Gossypium hirsutum LOC107905948 (Probable calcium-binding protein CML13) [A0A1U8JD50]

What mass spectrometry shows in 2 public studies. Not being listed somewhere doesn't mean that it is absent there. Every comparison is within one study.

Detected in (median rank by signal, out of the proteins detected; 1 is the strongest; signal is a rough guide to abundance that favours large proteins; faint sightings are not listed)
• pollen, binucleate microspore stage [no. 290 of 4500 (1 study)]
• pollen [no. 340 of 810 (1 study)]
• pollen, uninucleate microspore stage [no. 1600 of 4400 (1 study)]
• pollen, tetrad stage [no. 2300 of 4400 (1 study)]